## Proteins in the NP-40-soluble fraction of wild-type mouse left ventricle (Rbm20 knockout controls) [1-307 of 5540]

Left ventricles from wild-type mice aged 14 to 17 weeks were lysed in the mild detergent NP-40 to extract soluble proteins. They are controls for mice lacking Rbm20, a cardiac RNA-binding protein that regulates splicing of titin and other heart transcripts.

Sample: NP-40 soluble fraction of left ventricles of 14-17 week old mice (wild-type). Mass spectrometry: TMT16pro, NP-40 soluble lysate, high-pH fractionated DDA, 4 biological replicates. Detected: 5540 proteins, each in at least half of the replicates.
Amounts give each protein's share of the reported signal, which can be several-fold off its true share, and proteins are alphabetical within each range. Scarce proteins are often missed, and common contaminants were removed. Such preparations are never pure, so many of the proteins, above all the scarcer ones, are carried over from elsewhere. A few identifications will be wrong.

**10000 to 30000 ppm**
gene,accession,name,annotated in
Aco2,Q99KI0,"Aconitate hydratase, mitochondrial",mitochondrion
Atp5f1a,Q03265,"ATP synthase F(1) complex subunit alpha, mitochondrial",mitochondrion and cell membrane
Atp5f1b,P56480,"ATP synthase F(1) complex catalytic subunit beta, mitochondrial",mitochondrion
Gm3839,S4R1W1,Glyceraldehyde-3-phosphate dehydrogenase,
Hadha,Q8BMS1,"Trifunctional enzyme subunit alpha, mitochondrial",mitochondrion
Hspa8,P63017,Heat shock cognate 71 kDa protein,cytoplasm and melanosome
Idh2,P54071,"Isocitrate dehydrogenase [NADP], mitochondrial",mitochondrion
Mdh1,P14152,"Malate dehydrogenase, cytoplasmic",cytoplasm and cytosol
Mybpc3,O70468,"Myosin-binding protein C, cardiac-type",
Myh6,Q02566,Myosin-6,cytoplasm and myofibril
Tpm1,P58771,Tropomyosin alpha-1 chain,cytoplasm and cytoskeleton
Ttn,A2ASS6,Titin,cytoplasm and nucleus

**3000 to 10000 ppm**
gene,protein id,description,annotated in
Acaa2,Q8BWT1,"3-ketoacyl-CoA thiolase, mitochondrial",mitochondrion
Acadl,P51174,"Long-chain specific acyl-CoA dehydrogenase, mitochondrial",mitochondrion
Acadvl,P50544,"Very long-chain specific acyl-CoA dehydrogenase, mitochondrial",mitochondrion
Acsl1,P41216,Long-chain-fatty-acid--CoA ligase 1,mitochondrion and peroxisome
Actn2,Q9JI91,Alpha-actinin-2,cytoplasm and myofibril
Ahnak,E9Q616,AHNAK nucleoprotein (desmoyokin),
Atp2a2,O55143,Sarcoplasmic/endoplasmic reticulum calcium ATPase 2,endoplasmic reticulum and sarcoplasmic reticulum membrane
Casq2,O09161,Calsequestrin-2,sarcoplasmic reticulum lumen
Ckm,P07310,Creatine kinase M-type,cytoplasm
Ckmt2,Q6P8J7,"Creatine kinase S-type, mitochondrial",mitochondrion
Cpt2,P52825,"Carnitine O-palmitoyltransferase 2, mitochondrial",mitochondrion
Cs,Q9CZU6,"Citrate synthase, mitochondrial",mitochondrion
Csrp3,P50462,Cysteine and glycine-rich protein 3,nucleus and cytoplasm
Cycs,P62897,"Cytochrome c, somatic",mitochondrion
Dld,O08749,"Dihydrolipoyl dehydrogenase, mitochondrial",mitochondrion and nucleus
Etfa,Q99LC5,"Electron transfer flavoprotein subunit alpha, mitochondrial",mitochondrion
Got2,P05202,"Aspartate aminotransferase, mitochondrial",mitochondrion and cell membrane
Hadh,Q61425,"Hydroxyacyl-coenzyme A dehydrogenase, mitochondrial",mitochondrion and nucleus
Hadhb,Q99JY0,"Trifunctional enzyme subunit beta, mitochondrial",mitochondrion and endoplasmic reticulum
Hspa9,P38647,"Stress-70 protein, mitochondrial",mitochondrion and nucleus
Hspd1,P63038,"60 kDa heat shock protein, mitochondrial",mitochondrion
Ldha,P06151,L-lactate dehydrogenase A chain,cytoplasm
Ldhb,P16125,L-lactate dehydrogenase B chain,cytoplasm and mitochondrion
Lrpprc,Q6PB66,"Leucine-rich PPR motif-containing protein, mitochondrial",mitochondrion and nucleus
Mdh2,P08249,"Malate dehydrogenase, mitochondrial",mitochondrion
Myl2,P51667,"Myosin regulatory light chain 2, ventricular/cardiac muscle isoform",cytoplasm and myofibril
Ogdh,Q60597,2-oxoglutarate dehydrogenase complex component E1,mitochondrion and nucleus
Oxct1,Q9D0K2,"Succinyl-CoA:3-ketoacid coenzyme A transferase 1, mitochondrial",mitochondrion
Pdha1,P35486,"Pyruvate dehydrogenase E1 component subunit alpha, somatic form, mitochondrial",mitochondrion
Pdhb,Q9D051,"Pyruvate dehydrogenase E1 component subunit beta, mitochondrial",mitochondrion
Pgk1,P09411,Phosphoglycerate kinase 1,cytoplasm and cytosol
Pkm,P52480,Pyruvate kinase PKM,cytoplasm and nucleus
Pygm,Q9WUB3,"Glycogen phosphorylase, muscle form",
Slc25a3,Q8VEM8,Solute carrier family 25 member 3,mitochondrion
Slc25a4,P48962,ADP/ATP translocase 1,mitochondrion and membrane
Sucla2,Q9Z2I9,"Succinate--CoA ligase [ADP-forming] subunit beta, mitochondrial",mitochondrion
Tufm,Q8BFR5,"Elongation factor Tu, mitochondrial",mitochondrion

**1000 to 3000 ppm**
gene,accession,protein,annotated in
Acad12,D3Z7X0,"Acyl-Coenzyme A dehydrogenase family, member 12",
Acads,Q07417,"Short-chain specific acyl-CoA dehydrogenase, mitochondrial",mitochondrion
Acat1,Q8QZT1,"Acetyl-CoA acetyltransferase, mitochondrial",mitochondrion
Acta1,P68134,"Actin, alpha skeletal muscle",cytoplasm and cytoskeleton
Adk,P55264,Adenosine kinase,nucleus and cytoplasm
Agl,F8VPN4,Glycogen debranching enzyme,
Aldh2,P47738,"Aldehyde dehydrogenase, mitochondrial",mitochondrion
Aldoa,P05064,Fructose-bisphosphate aldolase A,cytoplasm and myofibril
Anxa2,P07356,Annexin A2,secreted and extracellular space
Anxa6,P14824,Annexin A6,cytoplasm and melanosome
Bckdha,P50136,"2-oxoisovalerate dehydrogenase subunit alpha, mitochondrial",mitochondrion
C3,P01027,Complement C3,secreted and cell surface
Cltc,Q68FD5,Clathrin heavy chain 1,cytoplasmic vesicle membrane and membrane
Col6a3,E9PWQ3,"Collagen, type VI, alpha 3",
Crat,P47934,Carnitine O-acetyltransferase,endoplasmic reticulum and peroxisome
Decr1,Q9CQ62,"2,4-dienoyl-CoA reductase [(3E)-enoyl-CoA-producing], mitochondrial",mitochondrion
Dlat,Q8BMF4,"Dihydrolipoyllysine-residue acetyltransferase component of pyruvate dehydrogenase complex, mitochondrial",mitochondrion
Dync1h1,Q9JHU4,Cytoplasmic dynein 1 heavy chain 1,cytoplasm and cytoskeleton
Echs1,Q8BH95,"Enoyl-CoA hydratase, mitochondrial",mitochondrion
Eef1a2,P62631,Elongation factor 1-alpha 2,endoplasmic reticulum
Eef2,P58252,Elongation factor 2,cytoplasm and nucleus
Ehd4,Q9EQP2,EH domain-containing protein 4,early endosome membrane and recycling endosome membrane
Eno3,P21550,Beta-enolase,cytoplasm
Etfb,Q9DCW4,Electron transfer flavoprotein subunit beta,mitochondrion
Etfdh,Q921G7,"Electron transfer flavoprotein-ubiquinone oxidoreductase, mitochondrial",mitochondrion
Fh,P97807,"Fumarate hydratase, mitochondrial",mitochondrion and cytoplasm
Fhl2,O70433,Four and a half LIM domains protein 2,cytoplasm and nucleus
Flnc,Q8VHX6,Filamin-C,cytoplasm and membrane
Gm10358,A0A1D5RLD8,Glyceraldehyde-3-phosphate dehydrogenase,
Got1,P05201,"Aspartate aminotransferase, cytoplasmic",cytoplasm
Gpi,P06745,Glucose-6-phosphate isomerase,cytoplasm and secreted
Hdlbp,Q8VDJ3,Vigilin,cytoplasm and nucleus
Hk1,P17710,Hexokinase-1,mitochondrion and cytoplasm
Hk2,O08528,Hexokinase-2,mitochondrion and cytoplasm
Hmgb1,P63158,High mobility group protein B1,nucleus and cytoplasm
Hmgn2,P09602,Non-histone chromosomal protein HMG-17,nucleus and cytoplasm
Hsp90ab1,P11499,Heat shock protein HSP 90-beta,cytoplasm and melanosome
Hspa5,P20029,Endoplasmic reticulum chaperone BiP,endoplasmic reticulum and melanosome
Hspg2,Q05793,Basement membrane-specific heparan sulfate proteoglycan core protein,secreted and extracellular space
Idh3b,Q91VA7,Isocitrate dehydrogenase,
Idh3g,P70404,"Isocitrate dehydrogenase [NAD] subunit gamma 1, mitochondrial",mitochondrion
Ivd,Q9JHI5,"Isovaleryl-CoA dehydrogenase, mitochondrial",mitochondrion
Lama2,Q60675,Laminin subunit alpha-2,secreted and extracellular space
Lamb1,P02469,Laminin subunit beta-1,secreted and extracellular space
Lamc1,P02468,Laminin subunit gamma-1,secreted and extracellular space
Lonp1,Q8CGK3,"Lon protease homolog, mitochondrial",mitochondrion
Mb,P04247,Myoglobin,cytoplasm and sarcoplasm
Msn,P26041,Moesin,cell membrane and cytoplasm
Myom1,Q62234,Myomesin-1,cytoplasm and myofibril
Myom2,Q14BI5,Myomesin 2,
Naca,P70670,"Nascent polypeptide-associated complex subunit alpha, muscle-specific form",cytoplasm and nucleus
Ndufs1,Q91VD9,"NADH-ubiquinone oxidoreductase 75 kDa subunit, mitochondrial",mitochondrion
Nipsnap2,O55126,Protein NipSnap homolog 2,mitochondrion and cytoplasm
Obscn,A2AAJ9,Obscurin,cytoplasm and myofibril
Opa1,P58281,"Dynamin-like GTPase OPA1, mitochondrial",mitochondrion
Pcca,Q91ZA3,"Propionyl-CoA carboxylase alpha chain, mitochondrial",mitochondrion
Pfkm,P47857,"ATP-dependent 6-phosphofructokinase, muscle type",cytoplasm and cell projection
Pgam2,O70250,Phosphoglycerate mutase 2,
Pgm1,Q9D0F9,Phosphoglucomutase-1,cytoplasm
Plec,Q9QXS1,Plectin,cytoplasm and cytoskeleton
Pygb,Q8CI94,"Glycogen phosphorylase, brain form",
Rps4x,P62702,Small ribosomal subunit protein eS4,cytoplasm and nucleus
Rps8,P62242,Small ribosomal subunit protein eS8,cytoplasm and membrane
Rrbp1,Q99PL5,Ribosome-binding protein 1,endoplasmic reticulum
Ryr2,E9Q401,Ryanodine receptor 2,sarcoplasmic reticulum membrane
Sdha,Q8K2B3,"Succinate dehydrogenase [ubiquinone] flavoprotein subunit, mitochondrial",mitochondrion
Selenbp1,P17563,Methanethiol oxidase,nucleus and cytoplasm
Sptan1,P16546,"Spectrin alpha chain, non-erythrocytic 1",cytoplasm and cytoskeleton
Sptbn1,Q62261,"Spectrin beta chain, non-erythrocytic 1",cytoplasm and cytoskeleton
Srl,Q7TQ48,Sarcalumenin,sarcoplasmic reticulum lumen and sarcoplasmic reticulum membrane
Suclg1,Q9WUM5,"Succinate--CoA ligase [ADP/GDP-forming] subunit alpha, mitochondrial",mitochondrion
Tln1,P26039,Talin-1,cell projection and ruffle membrane
Tnni3,P48787,"Troponin I, cardiac muscle",
Tnnt2,P50752,"Troponin T, cardiac muscle",
Tubb4b,P68372,Tubulin beta-4B chain,cytoplasm and cytoskeleton
Uba1,Q02053,Ubiquitin-like modifier-activating enzyme 1,cytoplasm and mitochondrion
Uqcrc1,Q9CZ13,"Cytochrome b-c1 complex subunit 1, mitochondrial",mitochondrion
Uqcrc2,Q9DB77,"Cytochrome b-c1 complex subunit 2, mitochondrial",mitochondrion
Vcl,Q64727,Vinculin,cell membrane and cell junction
Vcp,Q01853,Transitional endoplasmic reticulum ATPase,cytoplasm and cytosol
Vdac1,Q60932,Non-selective voltage-gated ion channel VDAC1,mitochondrion and cell membrane
Vdac2,Q60930,Non-selective voltage-gated ion channel VDAC2,mitochondrion and membrane
Vim,P20152,Vimentin,cytoplasm and cytoskeleton
Vwa8,Q8CC88,von Willebrand factor A domain-containing protein 8,mitochondrion

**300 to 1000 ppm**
gene name,accession,protein name,annotated in
Acadm,P45952,"Medium-chain specific acyl-CoA dehydrogenase, mitochondrial",mitochondrion
Aco1,P28271,Cytoplasmic aconitate hydratase,cytoplasm and cytosol
Acot2,Q9QYR9,"Acyl-coenzyme A thioesterase 2, mitochondrial",mitochondrion
Acss1,Q99NB1,"Acetyl-coenzyme A synthetase 2-like, mitochondrial",mitochondrion
Actn4,P57780,Alpha-actinin-4,nucleus and cytoplasm
Adh5,P28474,Alcohol dehydrogenase class-3,cytoplasm
Akr1b1,P45376,Aldo-keto reductase family 1 member B1,cytoplasm
Aldh6a1,Q9EQ20,"Methylmalonate-semialdehyde/malonate-semialdehyde dehydrogenase [acylating], mitochondrial",mitochondrion
Ank2,Q8C8R3,Ankyrin-2,cytoplasm and cytoskeleton
Anxa5,P48036,Annexin A5,
Apoa1,Q00623,Apolipoprotein A-I,secreted
Atp1a1,Q8VDN2,Sodium/potassium-transporting ATPase subunit alpha-1,cell membrane and basolateral cell membrane
Atp5f1c,Q91VR2,"ATP synthase F(1) complex subunit gamma, mitochondrial",mitochondrion
Atp5po,Q9DB20,"ATP synthase peripheral stalk subunit OSCP, mitochondrial",mitochondrion
Auh,Q9JLZ3,"Methylglutaconyl-CoA hydratase, mitochondrial",mitochondrion
Bzw2,Q91VK1,eIF5-mimic protein 1,cytoplasm
Cald1,E9QA15,Caldesmon 1,
Calr,P14211,Calreticulin,endoplasmic reticulum and cytoplasm
Cand2,Q6ZQ73,Cullin-associated NEDD8-dissociated protein 2,nucleus
Cavin1,O54724,Caveolae-associated protein 1,membrane and caveola
Cavin2,Q63918,Caveolae-associated protein 2,cytoplasm and cytosol
Cavin4,A2AMM0,Caveolae-associated protein 4,cytoplasm and myofibril
Cct2,P80314,T-complex protein 1 subunit beta,cytoplasm
Cct3,P80318,T-complex protein 1 subunit gamma,cytoplasm
Cct4,P80315,T-complex protein 1 subunit delta,cytoplasm and melanosome
Cct6a,P80317,T-complex protein 1 subunit zeta,cytoplasm
Cct8,P42932,T-complex protein 1 subunit theta,cytoplasm and cytoskeleton
Clip1,Q922J3,CAP-Gly domain-containing linker protein 1,cytoplasm and cytoskeleton
Cluh,Q5SW19,Clustered mitochondria protein homolog,cytoplasm and cytoplasmic granule
Cmya5,Q70KF4,Cardiomyopathy-associated protein 5,nucleus and cytoplasm
Coq10a,E9Q3H6,Coenzyme Q10A,
Coq6,Q8R1S0,"Ubiquinone biosynthesis monooxygenase COQ6, mitochondrial",mitochondrion and Golgi
Coq8a,Q60936,"Atypical kinase COQ8A, mitochondrial",mitochondrion
Cpt1b,Q924X2,"Carnitine O-palmitoyltransferase 1, muscle isoform",mitochondrion
Dbt,P53395,"Lipoamide acyltransferase component of branched-chain alpha-keto acid dehydrogenase complex, mitochondrial",mitochondrion
Dctn1,O08788,Dynactin subunit 1,cytoplasm and cytoskeleton
Ddx17,Q501J6,Probable ATP-dependent RNA helicase DDX17,nucleus and nucleolus
Ddx3x,Q62167,ATP-dependent RNA helicase DDX3X,cell membrane and nucleus
Ddx5,Q61656,Probable ATP-dependent RNA helicase DDX5,nucleus and nucleolus
Dhrs4,Q99LB2,Dehydrogenase/reductase SDR family member 4,peroxisome
Dlst,Q9D2G2,"Dihydrolipoyllysine-residue succinyltransferase component of 2-oxoglutarate dehydrogenase complex, mitochondrial",mitochondrion and nucleus
Dmd,P11531,Dystrophin,cell membrane and sarcolemma
Dnaja2,Q9QYJ0,DnaJ homolog subfamily A member 2,membrane
Dnm1l,Q8K1M6,Dynamin-1-like protein,cytoplasm and cytosol
Dsp,E9Q557,Desmoplakin,cell junction and desmosome
Dst,Q91ZU6,Dystonin,cytoplasm and cytoskeleton
Ech1,O35459,"Delta(3,5)-Delta(2,4)-dienoyl-CoA isomerase, mitochondrial",mitochondrion and peroxisome
Eef1g,Q9D8N0,Elongation factor 1-gamma,
Ehd1,Q9WVK4,EH domain-containing protein 1,recycling endosome membrane and early endosome membrane
Ehd2,Q8BH64,EH domain-containing protein 2,cell membrane and membrane
Eif3a,P23116,Eukaryotic translation initiation factor 3 subunit A,cytoplasm and cytoskeleton
Eif4g1,Q6NZJ6,Eukaryotic translation initiation factor 4 gamma 1,cytoplasm and nucleus
Eno1,P17182,Alpha-enolase,cytoplasm and cell membrane
Eprs1,Q8CGC7,Bifunctional glutamate/proline--tRNA ligase,cytoplasm and cytosol
Fabp4,P04117,"Fatty acid-binding protein, adipocyte",cytoplasm and nucleus
Farsb,Q9WUA2,Phenylalanine--tRNA ligase beta subunit,cytoplasm
Fbn1,Q61554,Fibrillin-1,secreted and extracellular space
Fga,E9PV24,Fibrinogen alpha chain,secreted
Fgg,Q8VCM7,Fibrinogen gamma chain,secreted
Fhod3,Q76LL6,FH1/FH2 domain-containing protein 3,cytoplasm and cytoskeleton
Fkbp4,P30416,Peptidyl-prolyl cis-trans isomerase FKBP4,cytoplasm and cytosol
Flna,Q8BTM8,Filamin-A,cytoplasm and cell cortex
Flnb,Q80X90,Filamin-B,cytoplasm and cell cortex
Gatd3,Q9D172,"Glutamine amidotransferase-like class 1 domain-containing protein 3, mitochondrial",mitochondrion
Gfm1,Q8K0D5,"Elongation factor G, mitochondrial",mitochondrion
H1-2,P15864,Histone H1.2,nucleus and chromosome
Hba,P01942,Hemoglobin subunit alpha,
Hbb-bs,A8DUK4,Beta-globin,
Hibch,Q8QZS1,"3-hydroxyisobutyryl-CoA hydrolase, mitochondrial",mitochondrion
Hnrnpk,P61979,Heterogeneous nuclear ribonucleoprotein K,cytoplasm and nucleus
Hnrnpm,Q9D0E1,Heterogeneous nuclear ribonucleoprotein M,nucleus
Hnrnpu,Q8VEK3,Heterogeneous nuclear ribonucleoprotein U,nucleus and chromosome
Hrc,G5E8J6,Histidine-rich calcium-binding protein,
Hsdl2,Q2TPA8,Hydroxysteroid dehydrogenase-like protein 2,peroxisome and mitochondrion
Hsp90aa1,P07901,Heat shock protein HSP 90-alpha,nucleus and cytoplasm
Hsp90b1,P08113,Endoplasmin,endoplasmic reticulum and sarcoplasmic reticulum lumen
Hspa4,Q61316,Heat shock 70 kDa protein 4,cytoplasm
Hspa4l,P48722,Heat shock 70 kDa protein 4L,cytoplasm and nucleus
Iars2,Q8BIJ6,"Isoleucine--tRNA ligase, mitochondrial",mitochondrion
Idh1,O88844,Isocitrate dehydrogenase [NADP] cytoplasmic,cytoplasm and cytosol
Ilk,O55222,Scaffold protein ILK,cell junction and focal adhesion
Immt,Q8CAQ8,MICOS complex subunit Mic60,mitochondrion
Kif5b,Q61768,Kinesin-1 heavy chain,cytoplasm and cytoskeleton
Ktn1,Q61595,Kinectin,endoplasmic reticulum
Lama4,P97927,Laminin subunit alpha-4,secreted and extracellular space
Lamb2,Q61292,Laminin subunit beta-2,secreted and extracellular space
Ldb3,Q9JKS4,LIM domain-binding protein 3,cytoplasm and perinuclear region
Lmna,P48678,Prelamin-A/C,nucleus and nucleoplasm
Lpl,P11152,Lipoprotein lipase,cell membrane and secreted
Macf1,Q9QXZ0,"Microtubule-actin cross-linking factor 1, isoforms 1/2/3/4",cytoplasm and cytoskeleton
Map4,P27546,Microtubule-associated protein 4,cytoplasm and cytoskeleton
Mccc1,Q99MR8,"Methylcrotonoyl-CoA carboxylase subunit alpha, mitochondrial",mitochondrion
Mccc2,Q3ULD5,"Methylcrotonoyl-CoA carboxylase beta chain, mitochondrial",mitochondrion
Mmut,P16332,"Methylmalonyl-CoA mutase, mitochondrial",mitochondrion and cytoplasm
Mtco2,P00405,Cytochrome c oxidase subunit 2,mitochondrion
Myh9,Q8VDD5,Myosin-9,cytoplasm and cytoskeleton
Mylk3,Q3UIZ8,Myosin light chain kinase 3,cytoplasm
Nampt,Q99KQ4,Nicotinamide phosphoribosyltransferase,nucleus and cytoplasm
Ncl,P09405,Nucleolin,nucleus and nucleolus
Ndufa9,Q9DC69,"NADH dehydrogenase [ubiquinone] 1 alpha subcomplex subunit 9, mitochondrial",mitochondrion
Ndufv1,Q91YT0,"NADH dehydrogenase [ubiquinone] flavoprotein 1, mitochondrial",mitochondrion
Nebl,Q0II04,Nebulette,cytoplasm
Nid1,P10493,Nidogen-1,secreted and extracellular space
Npepps,Q11011,Puromycin-sensitive aminopeptidase,cytoplasm and cytosol
Nrap,Q80XB4,Nebulin-related-anchoring protein,
Ogdhl,E9Q7L0,oxoglutarate dehydrogenase (succinyl-transferring),
P4hb,P09103,Protein disulfide-isomerase,endoplasmic reticulum and melanosome
Pabpc4,Q6PHQ9,Polyadenylate-binding protein,
Pacsin2,Q9WVE8,Protein kinase C and casein kinase substrate in neurons protein 2,cytoplasm and cytoskeleton
Pc,Q05920,"Pyruvate carboxylase, mitochondrial",mitochondrion
Pccb,Q99MN9,"Propionyl-CoA carboxylase beta chain, mitochondrial",mitochondrion
Pdcd6ip,Q9WU78,Programmed cell death 6-interacting protein,cytoplasm and cytosol
Pdhx,Q8BKZ9,"Pyruvate dehydrogenase protein X component, mitochondrial",mitochondrion
Pdia3,P27773,Protein disulfide-isomerase A3,endoplasmic reticulum and melanosome
Pdk1,Q8BFP9,"[Pyruvate dehydrogenase (acetyl-transferring)] kinase isozyme 1, mitochondrial",mitochondrion
Pdlim5,Q8CI51,PDZ and LIM domain protein 5,postsynaptic density and presynapse
Pgm5,Q8BZF8,Phosphoglucomutase-like protein 5,cell junction and adherens junction
Pitrm1,Q8K411,"Presequence protease, mitochondrial",mitochondrion
Plg,P20918,Plasminogen,secreted
Plin4,O88492,Perilipin-4,cell membrane and cytoplasm
Ppp2r1a,Q76MZ3,Serine/threonine-protein phosphatase 2A 65 kDa regulatory subunit A alpha isoform,cytoplasm and nucleus
Prdx5,P99029,"Peroxiredoxin-5, mitochondrial",mitochondrion and cytoplasm
Prkar1a,Q9DBC7,cAMP-dependent protein kinase type I-alpha regulatory subunit,cell membrane
Psmd2,Q8VDM4,26S proteasome non-ATPase regulatory subunit 2,
Pura,P42669,Transcriptional activator protein Pur-alpha,nucleus
Pzp,Q61838,Pregnancy zone protein,secreted
Rac1,P63001,Ras-related C3 botulinum toxin substrate 1,cell membrane and melanosome
Rars1,Q9D0I9,"Arginine--tRNA ligase, cytoplasmic",cytoplasm and cytosol
Rdx,P26043,Radixin,cell membrane and cytoplasm
Rock2,P70336,Rho-associated protein kinase 2,cytoplasm and cell membrane
Rpl23,P62830,Large ribosomal subunit protein uL14,cytoplasm
Rpl24,Q8BP67,Large ribosomal subunit protein eL24,cytoplasm
Rpl3,P27659,Large ribosomal subunit protein uL3,nucleus and nucleolus
Rpl37a,P61514,Large ribosomal subunit protein eL43,cytoplasm
Rpl4,Q9D8E6,Large ribosomal subunit protein uL4,cytoplasm
Rpl6,P47911,Large ribosomal subunit protein eL6,cytoplasm and cytosol
Rplp0,P14869,Large ribosomal subunit protein uL10,nucleus and cytoplasm
Rps16,P14131,Small ribosomal subunit protein uS9,cytoplasm and nucleus
Rps18,P62270,Small ribosomal subunit protein uS13,cytoplasm
Rps19,Q9CZX8,Small ribosomal subunit protein eS19,cytoplasm and nucleus
Rps24,P62849,Small ribosomal subunit protein eS24,cytoplasm and nucleus
Rps25,P62852,Small ribosomal subunit protein eS25,cytoplasm
Rps3,P62908,Small ribosomal subunit protein uS3,cytoplasm and nucleus
Rps3a,P97351,Small ribosomal subunit protein eS1,cytoplasm and nucleus
Rps7,P62082,Small ribosomal subunit protein eS7,cytoplasm and cytoskeleton
Sdhb,Q9CQA3,"Succinate dehydrogenase [ubiquinone] iron-sulfur subunit, mitochondrial",mitochondrion
Serpina3k,P07759,Serine protease inhibitor A3K,secreted
Serpinb6,Q60854,Serpin B6,cytoplasm
Serpinh1,P19324,Serpin H1,endoplasmic reticulum
Shmt2,Q9CZN7,"Serine hydroxymethyltransferase, mitochondrial",mitochondrion and cytoplasm
Slc25a11,Q9CR62,Mitochondrial 2-oxoglutarate/malate carrier protein,mitochondrion
Slc25a12,Q8BH59,"Electrogenic aspartate/glutamate antiporter SLC25A12, mitochondrial",mitochondrion
Slc25a13,Q9QXX4,"Electrogenic aspartate/glutamate antiporter SLC25A13, mitochondrial",mitochondrion
Slc25a5,P51881,ADP/ATP translocase 2,mitochondrion and membrane
Smyd1,P97443,Histone-lysine N-methyltransferase Smyd1,cytoplasm and nucleus
Snd1,Q78PY7,Staphylococcal nuclease domain-containing protein 1,cytoplasm and nucleus
Sorbs2,Q3UTJ2,Sorbin and SH3 domain-containing protein 2,cytoplasm and perinuclear region
Speg,Q62407,Striated muscle-specific serine/threonine-protein kinase,nucleus
Sqor,Q9R112,"Sulfide:quinone oxidoreductase, mitochondrial",mitochondrion
Stip1,Q60864,Stress-induced-phosphoprotein 1,cytoplasm and nucleus
Suclg2,Q9Z2I8,"Succinate--CoA ligase [GDP-forming] subunit beta, mitochondrial",mitochondrion
Taldo1,Q93092,Transaldolase,nucleus and cytoplasm
Tgm2,P21981,Protein-glutamine gamma-glutamyltransferase 2,cytoplasm and cytosol
Tln2,Q71LX4,Talin-2,cytoplasm and cell junction
Tns1,E9Q0S6,Tensin-1,cell surface and cell junction
Tpi1,P17751,Triosephosphate isomerase,cytoplasm
Tpr,F6ZDS4,Nucleoprotein TPR,nucleus and nuclear pore complex
Tuba1a,P68369,Tubulin alpha-1A chain,cytoplasm and cytoskeleton
Txlnb,Q8VBT1,Beta-taxilin,
Ugp2,Q91ZJ5,UTP--glucose-1-phosphate uridylyltransferase,cytoplasm
Unc45b,Q8CGY6,Protein unc-45 homolog B,cytoplasm and myofibril
Uqcrfs1,Q9CR68,"Cytochrome b-c1 complex subunit Rieske, mitochondrial",mitochondrion
Vdac3,Q60931,Non-selective voltage-gated ion channel VDAC3,mitochondrion and membrane
Ywhag,P61982,14-3-3 protein gamma,cytoplasm and cytosol

Mitochondrial enzymes of the citric acid cycle, fatty acid oxidation and ATP synthesis lead the list, with titin, Myh6 and glycolytic enzymes close behind.